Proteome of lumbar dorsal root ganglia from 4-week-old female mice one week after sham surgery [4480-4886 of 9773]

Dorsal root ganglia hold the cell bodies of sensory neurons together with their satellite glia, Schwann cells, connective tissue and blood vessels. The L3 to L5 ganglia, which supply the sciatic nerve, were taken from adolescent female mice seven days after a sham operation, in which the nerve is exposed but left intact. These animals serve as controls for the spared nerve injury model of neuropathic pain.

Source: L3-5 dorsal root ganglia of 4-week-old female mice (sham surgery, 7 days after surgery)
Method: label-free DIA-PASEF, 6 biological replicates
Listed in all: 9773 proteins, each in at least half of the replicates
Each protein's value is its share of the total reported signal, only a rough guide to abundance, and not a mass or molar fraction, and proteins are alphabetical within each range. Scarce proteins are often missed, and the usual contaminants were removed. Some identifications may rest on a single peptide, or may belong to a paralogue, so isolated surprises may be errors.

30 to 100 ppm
Acot8 (Acyl-coenzyme A thioesterase 8) [P58137]; Acss1 (Acetyl-coenzyme A synthetase 2-like, mitochondrial) [Q99NB1]; Antxr2 (Anthrax toxin receptor 2) [Q6DFX2]; Atp6ap2 (Renin receptor) [Q9CYN9]; Bche (Cholinesterase) [Q03311]; Bid (BH3-interacting domain death agonist) [P70444]; Bscl2 (Seipin) [Q9Z2E9]; Ca5b (Carbonic anhydrase 5B, mitochondrial) [Q9QZA0]; Carmil3 (Capping protein, Arp2/3 and myosin-I linker protein 3) [Q3UFQ8]; Ccdc9b (Coiled-coil domain-containing protein 9B) [A3KGF9]; Cgref1 (Cell growth regulator with EF hand domain protein 1) [Q8R1U2]; Cmip (C-Maf-inducing protein) [Q9D486]; Cnn1 (Calponin-1) [Q08091]; Cnot3 (CCR4-NOT transcription complex subunit 3) [Q8K0V4]; D8Ertd738e (Leydig cell tumor 10 kDa protein homolog) [Q8R1F0]; Dcun1d2 (DCN1-like protein 2) [Q8BZJ7]; Ddx50 (ATP-dependent RNA helicase DDX50) [Q99MJ9]; Dgkd/Dgkh (Diacylglycerol kinase delta) [E9PUQ8]; Dnajb6 (DnaJ homolog subfamily B member 6) [O54946]; Efr3a (Protein EFR3 homolog A) [Q8BG67]; Exoc6b (Exocyst complex component 6B) [A6H5Z3]; Exosc6 (Exosome complex component MTR3) [Q8BTW3]; F3 (Tissue factor) [P20352]; Fads1 (Acyl-CoA (8-3)-desaturase) [Q920L1]; Fbxo6 (F-box only protein 6) [Q9QZN4]; Fibp (Acidic fibroblast growth factor intracellular-binding protein) [Q9JI19]; Frmd3 (FERM domain-containing protein 3) [Q8BHD4].
Gca (Grancalcin) [Q8VC88]; Hif1an (Hypoxia-inducible factor 1-alpha inhibitor) [Q8BLR9]; Ift88 (Intraflagellar transport protein 88 homolog) [Q61371]; Inpp5a (Inositol polyphosphate-5-phosphatase A) [Q7TNC9]; Itch (E3 ubiquitin-protein ligase Itchy) [Q8C863]; Kcmf1 (E3 ubiquitin-protein ligase KCMF1) [Q80UY2]; Lhfpl2 (LHFPL tetraspan subfamily member 2 protein) [Q8BGA2]; Maob (Amine oxidase [flavin-containing] B) [Q8BW75]; Mbl1 (Mannose-binding protein A) [P39039]; Mterf2 (Transcription termination factor 2, mitochondrial) [Q8BKY8]; Myof (Myoferlin) [Q69ZN7]; Ndfip2 (NEDD4 family-interacting protein 2) [Q91ZP6]; Ndufa3 (NADH dehydrogenase [ubiquinone] 1 alpha subcomplex subunit 3) [Q9CQ91]; Nectin2 (Nectin-2) [P32507]; Nexn (Nexilin) [Q7TPW1]; Nr2f2 (COUP transcription factor 2) [P43135]; Ntrk2 (BDNF/NT-3 growth factors receptor) [P15209]; Nudt14 (Uridine diphosphate glucose pyrophosphatase NUDT14) [Q9D142]; Nup50 (Nuclear pore complex protein Nup50) [Q9JIH2]; P2rx4 (P2X purinoceptor 4) [Q9JJX6]; Pfkfb4 (6-phosphofructo-2-kinase/fructose-2,6-bisphosphatase 4) [Q6DTY7]; Plcxd3 (PI-PLC X domain-containing protein 3) [Q8BLJ3]; Ppp6r2 (Serine/threonine-protein phosphatase 6 regulatory subunit 2) [Q8R3Q2]; Prkcq (Protein kinase C theta type) [Q02111]; Prpf38a (Pre-mRNA-splicing factor 38A) [Q4FK66]; Psmd10 (26S proteasome non-ATPase regulatory subunit 10) [Q9Z2X2]; Ptges (Prostaglandin E synthase) [Q9JM51].
Qrich1 (Transcriptional regulator QRICH1) [Q3UA37]; Rap2c (Ras-related protein Rap-2c) [Q8BU31]; Rras2 (Ras-related protein R-Ras2) [P62071]; Sdf2l1 (Stromal cell-derived factor 2-like protein 1) [Q9ESP1]; Slc25a32 (Solute carrier family 25 member 32) [Q8BMG8]; Slc4a2 (Anion exchange protein 2) [P13808]; Slc7a2 (Cationic amino acid transporter 2) [P18581]; Slc9a8 (Sodium/hydrogen exchanger 8) [Q8R4D1]; Spats2l (SPATS2-like protein) [Q91WJ7]; Tamm41 (Phosphatidate cytidylyltransferase, mitochondrial) [Q3TUH1]; Tgfbr3 (Transforming growth factor beta receptor type 3) [O88393]; Timm17a (Mitochondrial import inner membrane translocase subunit Tim17-A) [Q9Z0V8]; Trmt11 (tRNA (guanine(10)-N(2))-methyltransferase TRMT11) [Q9CWH5]; Washc3 (WASH complex subunit 3) [Q9CR27]; Wdr19 (WD repeat-containing protein 19) [Q3UGF1]; Wdr53 (WD repeat-containing protein 53) [Q9DB94]; Zdhhc3 (Palmitoyltransferase ZDHHC3) [Q8R173].

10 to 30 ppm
Abcc5 (ATP-binding cassette sub-family C member 5) [Q9R1X5]; Abcd1 (ATP-binding cassette sub-family D member 1) [P48410]; Abcg1 (ATP-binding cassette sub-family G member 1) [Q64343]; Abtb2 (Ankyrin repeat and BTB/POZ domain-containing protein 2) [Q7TQI7]; Acap2 (Arf-GAP with coiled-coil, ANK repeat and PH domain-containing protein 2) [Q6ZQK5]; Acbd6 (Acyl-CoA-binding domain-containing protein 6) [Q9D061]; Acrbp (Acrosin-binding protein) [Q3V140]; Acy1 (Aminoacylase-1) [Q99JW2]; Adam11 (Disintegrin and metalloproteinase domain-containing protein 11) [Q9R1V4]; Adcy5/Adcy6 (Adenylate cyclase type 5) [P84309].
Afg1l (AFG1-like ATPase) [Q3V384]; Aga (N(4)-(beta-N-acetylglucosaminyl)-L-asparaginase) [Q64191]; Agpat5 (1-acyl-sn-glycerol-3-phosphate acyltransferase epsilon) [Q9D1E8]; Akap10 (A-kinase anchor protein 10, mitochondrial) [O88845]; Akap13 (A-kinase anchor protein 13) [E9Q394]; Anapc4 (Anaphase-promoting complex subunit 4) [Q91W96]; Anapc5 (Anaphase-promoting complex subunit 5) [Q8BTZ4]; Ano1/Ano2 (Anoctamin-1) [Q8BHY3]; Apoc1 (Apolipoprotein C-I) [P34928]; Appl2 (DCC-interacting protein 13-beta) [Q8K3G9].
Arfgap1 (ADP-ribosylation factor GTPase-activating protein 1) [Q9EPJ9]; Arhgap28 (Rho GTPase-activating protein 28) [Q8BN58]; Arhgap44 (Rho GTPase-activating protein 44) [Q5SSM3]; Arl6 (ADP-ribosylation factor-like protein 6) [O88848]; Arrb2 (Beta-arrestin-2) [Q91YI4]; Art4 (Ecto-ADP-ribosyltransferase 4) [Q9CRA0]; Atl2 (Atlastin-2) [Q6PA06]; Aup1 (Lipid droplet-regulating VLDL assembly factor AUP1) [P70295]; Babam1 (BRISC and BRCA1-A complex member 1) [Q3UI43]; Bag1 (BAG family molecular chaperone regulator 1) [Q60739].
Baiap2 (BAR/IMD domain-containing adapter protein 2) [Q8BKX1]; Bdh2 (Dehydrogenase/reductase SDR family member 6) [Q8JZV9]; Bet1 (BET1 homolog) [O35623]; Brsk1/Brsk2 (Serine/threonine-protein kinase BRSK1) [Q5RJI5]; Btd (Biotinidase) [Q8CIF4]; Ca13 (Carbonic anhydrase 13) [Q9D6N1]; Ca14 (Carbonic anhydrase 14) [Q9WVT6]; Cacnb3 (Voltage-dependent L-type calcium channel subunit beta-3) [P54285]; Camkk1 (Calcium/calmodulin-dependent protein kinase kinase 1) [Q8VBY2]; Ccdc136 (Coiled-coil domain-containing protein 136) [Q3TVA9].
Ccz1 (Vacuolar fusion protein CCZ1 homolog) [Q8C1Y8]; Cd163 (Scavenger receptor cysteine-rich type 1 protein M130) [Q2VLH6]; Cdc42se2 (CDC42 small effector protein 2) [Q8BGH7]; Cdh13 (Cadherin-13) [Q9WTR5]; Cdk6 (Cyclin-dependent kinase 6) [Q64261]; Cfdp1 (Craniofacial development protein 1) [O88271]; Cldn11 (Claudin-11) [Q60771]; Clic5 (Chloride intracellular channel protein 5) [Q8BXK9]; Clip4 (CAP-Gly domain-containing linker protein 4) [Q8CI96]; Cln8 (Protein CLN8) [Q9QUK3].
Clptm1l (Lipid scramblase CLPTM1L) [Q8BXA5]; Cmtm4 (CKLF-like MARVEL transmembrane domain-containing protein 4) [Q8CJ61]; Commd2 (COMM domain-containing protein 2) [Q8BXC6]; Coq3 (Ubiquinone biosynthesis O-methyltransferase, mitochondrial) [Q8BMS4]; Coq8b (Atypical kinase COQ8B, mitochondrial) [Q566J8]; Coro6 (Coronin-6) [Q920M5]; Cox7c (Cytochrome c oxidase subunit 7C, mitochondrial) [P17665]; Ctdnep1 (CTD nuclear envelope phosphatase 1) [Q3TP92]; Ctnnd2 (Catenin delta-2) [O35927]; Ctsh (Pro-cathepsin H) [P49935].
Cuedc2 (CUE domain-containing protein 2) [Q9CXX9]; Cul7 (Cullin-7) [Q8VE73]; Cul9 (Cullin-9) [Q80TT8]; Daam1 (Disheveled-associated activator of morphogenesis 1) [Q8BPM0]; Daam2 (Disheveled-associated activator of morphogenesis 2) [Q80U19]; Dapk1 (Death-associated protein kinase 1) [Q80YE7]; Dcaf13 (DDB1- and CUL4-associated factor 13) [Q6PAC3]; Dcaf5 (DDB1- and CUL4-associated factor 5) [Q80T85]; Dclre1a (DNA cross-link repair 1A protein) [Q9JIC3]; Ddx18 (ATP-dependent RNA helicase DDX18) [Q8K363].
Ddx27 (Probable ATP-dependent RNA helicase DDX27) [Q921N6]; Dnttip2 (Deoxynucleotidyltransferase terminal-interacting protein 2) [Q8R2M2]; Dock3 (Dedicator of cytokinesis protein 3) [Q8CIQ7]; Dok4 (Docking protein 4) [Q99KE3]; Ebag9 (Receptor-binding cancer antigen expressed on SiSo cells) [Q9D0V7]; Ednrb (Endothelin receptor type B) [P48302]; Enpp5 (Ectonucleotide pyrophosphatase/phosphodiesterase family member 5) [Q9EQG7]; Ephb3 (Ephrin type-B receptor 3) [P54754]; Evc (EvC complex member EVC) [P57680]; Fam136a (Protein FAM136A) [Q9CR98].
Fam234b (Protein FAM234B) [Q8BYI8]; Fam241b (Protein FAM241B) [Q9D882]; Fars2 (Phenylalanine--tRNA ligase, mitochondrial) [Q99M01]; Fbln1 (Fibulin-1) [Q08879]; Fbxl16 (F-box/LRR-repeat protein 16) [A2RT62]; Fer (Tyrosine-protein kinase Fer) [P70451]; Fitm2 (Acyl-coenzyme A diphosphatase FITM2) [P59266]; Fyttd1 (UAP56-interacting factor) [Q91Z49]; Fzd2/Fzd7 (Frizzled-2) [Q9JIP6]; Galnt5 (Polypeptide N-acetylgalactosaminyltransferase 5) [Q8C102].
Gbp1/Gbp2 (Guanylate-binding protein 1) [Q01514]; Gbp4/Gbp6/Gbp7 (Guanylate-binding protein 4) [A4UUI3]; Gfer (FAD-linked sulfhydryl oxidase ALR) [P56213]; Gga2 (ADP-ribosylation factor-binding protein GGA2) [Q6P5E6]; Golga7 (Golgin subfamily A member 7) [Q91W53]; Gpc1 (Glypican-1) [Q9QZF2]; Gramd1a/Gramd1b (Protein Aster-A) [Q8VEF1]; Grwd1 (Glutamate-rich WD repeat-containing protein 1) [Q810D6]; Gsdmd (Gasdermin-D) [Q9D8T2]; Gstt2 (Glutathione S-transferase theta-2) [Q61133].
Hace1 (E3 ubiquitin-protein ligase HACE1) [Q3U0D9]; Hacl1 (2-hydroxyacyl-CoA lyase 1) [Q9QXE0]; Hcn1 (Potassium/sodium hyperpolarization-activated cyclic nucleotide-gated channel 1) [O88704]; Hdac3 (Histone deacetylase 3) [O88895]; Hdhd3 (Haloacid dehalogenase-like hydrolase domain-containing protein 3) [Q9CYW4]; Hdhd5 (Haloacid dehalogenase-like hydrolase domain-containing 5) [Q91WM2]; Heatr5b (HEAT repeat-containing protein 5B) [Q8C547]; Herc2 (E3 ubiquitin-protein ligase HERC2) [Q4U2R1]; Herc4 (Probable E3 ubiquitin-protein ligase HERC4) [Q6PAV2]; Hexim1 (Protein HEXIM1) [Q8R409].
Hgsnat (Heparan-alpha-glucosaminide N-acetyltransferase) [Q3UDW8]; Hikeshi (Protein Hikeshi) [Q9DD02]; Hlcs (Biotin--protein ligase) [Q920N2]; Hmgcr (3-hydroxy-3-methylglutaryl-coenzyme A reductase) [Q01237]; Hps3 (BLOC-2 complex member HPS3) [Q91VB4]; Hs1bp3 (HCLS1-binding protein 3) [Q3TC93]; Htra1 (Serine protease HTRA1) [Q9R118]; Hykk (Hydroxylysine kinase) [Q5U5V2]; Icmt (Protein-S-isoprenylcysteine O-methyltransferase) [Q9EQK7]; Ift140 (Intraflagellar transport protein 140 homolog) [E9PY46].
Ikbke/Tbk1 (Inhibitor of nuclear factor kappa-B kinase subunit epsilon) [Q9R0T8]; Insr (Insulin receptor) [P15208]; Ints3 (Integrator complex subunit 3) [Q7TPD0]; Ipo11 (Importin-11) [Q8K2V6]; Irf3 (Interferon regulatory factor 3) [P70671]; Itpka (Inositol-trisphosphate 3-kinase A) [Q8R071]; Itprid2 (Protein ITPRID2) [Q922B9]; Iws1 (Protein IWS1 homolog) [Q8C1D8]; Kcnab1 (Voltage-gated potassium channel subunit beta-1) [P63143]; Klhl9 (Kelch-like protein 9) [Q6ZPT1].
Kpna2 (Importin subunit alpha-1) [P52293]; Lamtor4 (Ragulator complex protein LAMTOR4) [Q8CF66]; Lgalsl (Galectin-related protein) [Q8VED9]; Lmcd1 (LIM and cysteine-rich domains protein 1) [Q8VEE1]; Lpgat1 (Acyl-CoA:lysophosphatidylglycerol acyltransferase 1) [Q91YX5]; Lrrc1/Scrib (Leucine-rich repeat-containing protein 1) [Q80VQ1]; Lyn (Tyrosine-protein kinase Lyn) [P25911]; Lyrm7 (Complex III assembly factor LYRM7) [Q9DA03]; Macrod2 (ADP-ribose glycohydrolase MACROD2) [Q3UYG8]; Madd (MAP kinase-activating death domain protein) [Q80U28].
Maea (E3 ubiquitin-protein transferase MAEA) [Q4VC33]; Man2b2 (Epididymis-specific alpha-mannosidase) [O54782]; Map2k7 (Dual specificity mitogen-activated protein kinase kinase 7) [Q8CE90]; Mapk11 (Mitogen-activated protein kinase 11) [Q9WUI1]; Mapk14 (Mitogen-activated protein kinase 14) [P47811]; Marchf6 (E3 ubiquitin-protein ligase MARCHF6) [Q6ZQ89]; Mbd2 (Methyl-CpG-binding domain protein 2) [Q9Z2E1]; Mcat (Malonyl-CoA-acyl carrier protein transacylase, mitochondrial) [Q8R3F5]; Med1 (Mediator of RNA polymerase II transcription subunit 1) [Q925J9]; Med20 (Mediator of RNA polymerase II transcription subunit 20) [Q9R0X0].
Med24 (Mediator of RNA polymerase II transcription subunit 24) [Q99K74]; Mepce (7SK snRNA methylphosphate capping enzyme) [Q8K3A9]; Mfap1a/Mfap1b (Microfibrillar-associated protein 1A) [C0HKD8]; Mgat2 (Alpha-1,6-mannosyl-glycoprotein 2-beta-N-acetylglucosaminyltransferase) [Q921V5]; Mib1 (E3 ubiquitin-protein ligase MIB1) [Q80SY4]; Mios (GATOR2 complex protein MIOS) [Q8VE19]; Mipep (Mitochondrial intermediate peptidase) [A6H611]; Mkln1 (Muskelin) [O89050]; Mov10 (Putative helicase MOV-10) [P23249]; Mpzl1 (Myelin protein zero-like protein 1) [Q3TEW6].
Mre11 (Double-strand break repair protein MRE11) [Q61216]; Mrpl1 (Large ribosomal subunit protein uL1m) [Q99N96]; Mrpl27 (Large ribosomal subunit protein bL27m) [Q99N92]; Mrpl53 (Large ribosomal subunit protein mL53) [Q9D1H8]; Mrps12 (Small ribosomal subunit protein uS12m) [O35680]; Mrps18a (Large ribosomal subunit protein mL66) [Q99N85]; Mrps28 (Small ribosomal subunit protein bS1m) [Q9CY16]; Mrto4 (mRNA turnover protein 4 homolog) [Q9D0I8]; Msh6 (DNA mismatch repair protein Msh6) [P54276]; mt-Nd2 (NADH-ubiquinone oxidoreductase chain 2) [P03893].
Mtif2 (Translation initiation factor IF-2, mitochondrial) [Q91YJ5]; Mtif3 (Translation initiation factor IF-3, mitochondrial) [Q9CZD5]; Mtr (Methionine synthase) [A6H5Y3]; Mup1/Mup17/Mup2 (Major urinary protein 1) [P11588]; Nars2 (Asparaginyl-tRNA synthetase) [Q8BGV0]; Nat10 (RNA cytidine acetyltransferase) [Q8K224]; Ncor2 (Nuclear receptor corepressor 2) [Q9WU42]; Ndst4 (Bifunctional heparan sulfate N-deacetylase/N-sulfotransferase 4) [Q9EQW8]; Nelfb (Negative elongation factor B) [Q8C4Y3]; Nelfe (Negative elongation factor E) [P19426].
Nf2 (Merlin) [P46662]; Nfkb1 (Nuclear factor NF-kappa-B p105 subunit) [P25799]; Nkiras1 (NF-kappa-B inhibitor-interacting Ras-like protein 1) [Q8CEC5]; Nop16 (Nucleolar protein 16) [Q9CPT5]; Nubpl (Iron-sulfur cluster transfer protein NUBPL) [Q9CWD8]; Nudcd3 (NudC domain-containing protein 3) [Q8R1N4]; Nup210 (Nuclear pore membrane glycoprotein 210) [Q9QY81]; Nvl (Nuclear valosin-containing protein-like) [Q9DBY8]; Ociad2 (OCIA domain-containing protein 2) [Q9D8W7]; Ogfr (Opioid growth factor receptor) [Q99PG2].
Ophn1 (Oligophrenin-1) [Q99J31]; Osbpl2 (Oxysterol-binding protein-related protein 2) [Q8BX94]; Osgep (tRNA N6-adenosine threonylcarbamoyltransferase) [Q8BWU5]; Otof (Otoferlin) [Q9ESF1]; Otud4 (OTU domain-containing protein 4) [B2RRE7]; Pag1 (Phosphoprotein associated with glycosphingolipid-enriched microdomains 1) [Q3U1F9]; Paox (Peroxisomal N(1)-acetyl-spermine/spermidine oxidase) [Q8C0L6]; Papola (Poly(A) polymerase alpha) [Q61183]; Paqr6 (Membrane progestin receptor delta) [Q6TCG5]; Pcyt1b (Choline-phosphate cytidylyltransferase B) [Q811Q9].
Pdk1 ([Pyruvate dehydrogenase (acetyl-transferring)] kinase isozyme 1, mitochondrial) [Q8BFP9]; PEDS1; Pex1 (Peroxisomal ATPase PEX1) [Q5BL07]; Pgbd5 (PiggyBac transposable element-derived protein 5) [D3YZI9]; Phyh (Phytanoyl-CoA dioxygenase, peroxisomal) [O35386]; Pigu (GPI-anchor transamidase component PIGU) [Q8K358]; Pip5k1a (Phosphatidylinositol 4-phosphate 5-kinase type-1 alpha) [P70182]; Pip5k1c (Phosphatidylinositol 4-phosphate 5-kinase type-1 gamma) [O70161]; Pja1 (E3 ubiquitin-protein ligase Praja-1) [O55176]; Pkn2 (Serine/threonine-protein kinase N2) [Q8BWW9].
Plekha7 (Pleckstrin homology domain-containing family A member 7) [Q3UIL6]; Plekho2 (Pleckstrin homology domain-containing family O member 2) [Q8K124]; Pml (Protein PML) [Q60953]; Pofut2 (GDP-fucose protein O-fucosyltransferase 2) [Q8VHI3]; Polb (DNA polymerase beta) [Q8K409]; Polr2e (DNA-directed RNA polymerases I, II, and III subunit RPABC1) [Q80UW8]; Pon3 (Serum paraoxonase/lactonase 3) [Q62087]; Ppip5k2 (Inositol hexakisphosphate and diphosphoinositol-pentakisphosphate kinase 2) [Q6ZQB6]; Ppp2r1b (Serine/threonine-protein phosphatase 2A 65 kDa regulatory subunit A beta isoform) [Q7TNP2]; Ppp3cb (Serine/threonine-protein phosphatase 2B catalytic subunit beta isoform) [P48453].
Ppp4r2 (Serine/threonine-protein phosphatase 4 regulatory subunit 2) [Q0VGB7]; Ppp6r3 (Serine/threonine-protein phosphatase 6 regulatory subunit 3) [Q922D4]; Ppt2 (Lysosomal thioesterase PPT2) [O35448]; Prickle2 (Prickle-like protein 2) [Q80Y24]; Prkci (Protein kinase C iota type) [Q62074]; Prkd1 (Serine/threonine-protein kinase D1) [Q62101]; Prorsd1 (Prolyl-tRNA synthetase associated domain-containing protein 1) [Q9D820]; Psmg1 (Proteasome assembly chaperone 1) [Q9JK23]; Ptdss2 (Phosphatidylserine synthase 2) [Q9Z1X2]; Ptk2 (Focal adhesion kinase 1) [P34152].
Ptp4a2 (Protein tyrosine phosphatase type IVA 2) [O70274]; Pttg1ip (Pituitary tumor-transforming gene 1 protein-interacting protein) [Q8R143]; Pum2 (Pumilio homolog 2) [Q80U58]; Pum3 (Pumilio homolog 3) [Q8BKS9]; Rab39a (Ras-related protein Rab-39A) [Q8BHD0]; Rabgap1l (Rab GTPase-activating protein 1-like) [A6H6A9]; Rad50 (DNA repair protein RAD50) [P70388]; Rbm28 (RNA-binding protein 28) [Q8CGC6]; Ring1/Rnf2 (E3 ubiquitin-protein ligase RING1) [O35730]; Ripor1 (Rho family-interacting cell polarization regulator 1) [Q68FE6].
Rmdn2 (Regulator of microtubule dynamics protein 2) [Q8BSE0]; Rnf24 (RING finger protein 24) [Q8BGI1]; Rnf41 (E3 ubiquitin-protein ligase NRDP1) [Q8BH75]; Rpap1 (RNA polymerase II-associated protein 1) [Q80TE0]; Rpap3 (RNA polymerase II-associated protein 3) [Q9D706]; Rpia (Ribose-5-phosphate isomerase) [P47968]; Rpp30 (Ribonuclease P protein subunit p30) [O88796]; Rps6kb1 (Ribosomal protein S6 kinase beta-1) [Q8BSK8]; Rrs1 (Ribosome biogenesis regulatory protein homolog) [Q9CYH6]; Rxrb (Retinoic acid receptor RXR-beta) [P28704].
Safb2 (Scaffold attachment factor B2) [Q80YR5]; Sart1 (U4/U6.U5 tri-snRNP-associated protein 1) [Q9Z315]; Sash1 (SAM and SH3 domain-containing protein 1) [P59808]; Scaf4/Scaf8 (SR-related and CTD-associated factor 4) [Q7TSH6]; Scly (Selenocysteine lyase) [Q9JLI6]; Sco2 (Protein SCO2 homolog, mitochondrial) [Q8VCL2]; Scrn2 (Secernin-2) [Q8VCA8]; Sdc3 (Syndecan-3) [Q64519]; Sema4b (Semaphorin-4B) [Q62179]; Sh3tc2 (SH3 domain and tetratricopeptide repeat-containing protein 2) [Q80VA5].
Shroom2 (Protein Shroom2) [A2ALU4]; Shroom4 (Protein Shroom4) [Q1W617]; Sil1 (Nucleotide exchange factor SIL1) [Q9EPK6]; Slain2 (SLAIN motif-containing protein 2) [Q8CI08]; Slc22a18; Slc25a35 (Solute carrier family 25 member 35) [Q5SWT3]; Slc2a3 (Solute carrier family 2, facilitated glucose transporter member 3) [P32037]; Slc33a1 (Acetyl-coenzyme A transporter 1) [Q99J27]; Slc47a1 (Multidrug and toxin extrusion protein 1) [Q8K0H1]; Smcr8 (Guanine nucleotide exchange protein SMCR8) [Q3UMB5].
Smg9 (Nonsense-mediated mRNA decay factor SMG9) [Q9DB90]; Smim12 (Small integral membrane protein 12) [Q78RX3]; Sms (Spermine synthase) [P97355]; Smyd2 (N-lysine methyltransferase SMYD2) [Q8R5A0]; Snap23 (Synaptosomal-associated protein 23) [O09044]; Snap29 (Synaptosomal-associated protein 29) [Q9ERB0]; Sorcs1 (VPS10 domain-containing receptor SorCS1) [Q9JLC4]; Sox10 (Transcription factor SOX-10) [Q04888]; Spag7 (Sperm-associated antigen 7) [Q7TNE3]; Spg21 (Maspardin) [Q9CQC8].
Spta1 (Spectrin alpha chain, erythrocytic 1) [P08032]; Ssbp2 (Single-stranded DNA-binding protein 2) [Q9CYZ8]; Stambpl1 (AMSH-like protease) [Q76N33]; Ston1 (Stonin-1) [Q8CDJ8]; Strn4 (Striatin-4) [P58404]; Sumf2 (Inactive C-alpha-formylglycine-generating enzyme 2) [Q8BPG6]; Synrg (Synergin gamma) [Q5SV85]; Sytl2 (Synaptotagmin-like protein 2) [Q99N50]; Tbc1d23 (TBC1 domain family member 23) [Q8K0F1]; Tcaf1 (TRPM8 channel-associated factor 1) [Q8BNE1].
Tex10 (Testis-expressed protein 10) [Q3URQ0]; Tgfbrap1 (Transforming growth factor-beta receptor-associated protein 1) [Q3UR70]; Thbs1 (Thrombospondin-1) [P35441]; Thg1l (Probable tRNA(His) guanylyltransferase) [Q9CY52]; Thnsl2 (Threonine synthase-like 2) [Q80W22]; Tle1/Tle2/Tle3/… (Transducin-like enhancer protein 1) [Q62440]; Tm9sf1 (Transmembrane 9 superfamily member 1) [Q9DBU0]; Tmem131 (Transmembrane protein 131) [O70472]; Tmem176a (Transmembrane protein 176A) [Q9DCS1]; Tmem229a (Transmembrane protein 229A) [B9EJI9].
Tmem233 (Transmembrane protein 233) [D3Z1U7]; Tmem41b (Transmembrane protein 41B) [Q8K1A5]; Tmem63a (Mechanosensitive cation channel TMEM63A) [Q91YT8]; Tmem9b (Transmembrane protein 9B) [Q9JJR8]; Tmub1 (Transmembrane and ubiquitin-like domain-containing protein 1) [Q9JMG3]; Tnrc6b (Trinucleotide repeat-containing gene 6B protein) [Q8BKI2]; Tor1b (Torsin-1B) [Q9ER41]; Tspan3 (Tetraspanin-3) [Q9QY33]; Tspan31 (Tetraspanin-31) [Q9CQ88]; Ttc19 (Tetratricopeptide repeat protein 19, mitochondrial) [Q8CC21].
Ttc39c (Tetratricopeptide repeat protein 39C) [Q8VE09]; Tubg1/Tubg2 (Tubulin gamma-1 chain) [P83887]; Tubgcp3 (Gamma-tubulin complex component 3) [P58854]; Twf2 (Twinfilin-2) [Q9Z0P5]; Txnl4a (Thioredoxin-like protein 4A) [P83877]; Ubl7 (Ubiquitin-like protein 7) [Q91W67]; Ubr1 (E3 ubiquitin-protein ligase UBR1) [O70481]; Ubr2 (E3 ubiquitin-protein ligase UBR2) [Q6WKZ8]; Ubxn7 (UBX domain-containing protein 7) [Q6P5G6]; Use1 (Vesicle transport protein USE1) [Q9CQ56].
Vamp5 (Vesicle-associated membrane protein 5) [Q9Z2P8]; Vipas39 (Spermatogenesis-defective protein 39 homolog) [Q8BGQ1]; Vps37a (Vacuolar protein sorting-associated protein 37A) [Q8CHS8]; Vps37c (Vacuolar protein sorting-associated protein 37C) [Q8R105]; Wdr33 (pre-mRNA 3' end processing protein WDR33) [Q8K4P0]; Wdr91 (WD repeat-containing protein 91) [Q7TMQ7]; Wwox (WW domain-containing oxidoreductase) [Q91WL8]; Xaf1 (XIAP-associated factor 1) [Q5NBU8]; Xrn1 (5'-3' exoribonuclease 1) [P97789]; Yipf3 (Protein YIPF3) [Q3UDR8].
Zc3h14 (Zinc finger CCCH domain-containing protein 14) [Q8BJ05]; Zdhhc6 (Palmitoyltransferase ZDHHC6) [Q9CPV7]; Zdhhc9 (Palmitoyltransferase ZDHHC9) [P59268]; Znf330 (Zinc finger protein 330) [Q922H9]; Znrd2 (Protein ZNRD2) [P56873]; Zswim8 (Zinc finger SWIM domain-containing protein 8) [Q3UHH1].